PGE3

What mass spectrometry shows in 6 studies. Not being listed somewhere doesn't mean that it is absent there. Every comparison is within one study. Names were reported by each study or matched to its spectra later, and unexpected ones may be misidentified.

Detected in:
- blood plasma (Homo sapiens)  1 study
- liver (Macaca fascicularis)  1 study
- blood serum (Macaca fascicularis)  1 study
- hepatic portal vein serum (Macaca fascicularis)  1 study
- left lung (Macaca mulatta)  1 study
- right lung (Macaca mulatta)  1 study
- trachea (Macaca mulatta)  1 study
- adipose tissue (Mus musculus)  1 study
- adipose tissue (Ovis aries)  1 study
- pulmonary artery (Ovis aries)  1 study
- colon (Rattus norvegicus)  1 study
- blood plasma (Rattus norvegicus)  1 study

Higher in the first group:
- blood plasma of male F344 Pirc rats; EPA-FFA vs control diet: 39x (n=7)
- blood plasma of male F344 Pirc rats; low-dose TP-252 vs control diet: 45x (n=7)
- blood plasma of male F344 Pirc rats; high-dose TP-252 vs control diet: 150x (n=7)
- blood plasma of male F344 Pirc rats; high-dose TP-252 plus naproxen vs control diet: 74x (n=7)
- tumor-adjacent normal colon of male F344 Pirc rats; EPA-FFA vs control diet: 5.4x (n=7)
- tumor-adjacent normal colon of male F344 Pirc rats; low-dose TP-252 vs control diet: 9.1x (n=7)
- tumor-adjacent normal colon of male F344 Pirc rats; high-dose TP-252 vs control diet: 18x (n=7)
- tumor-adjacent normal colon of male F344 Pirc rats; high-dose TP-252 plus naproxen vs control diet: 8.4x (n=7)

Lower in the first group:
- pulmonary artery of fetal sheep; chronic hypoxia vs normoxia: 6.1x (n=6)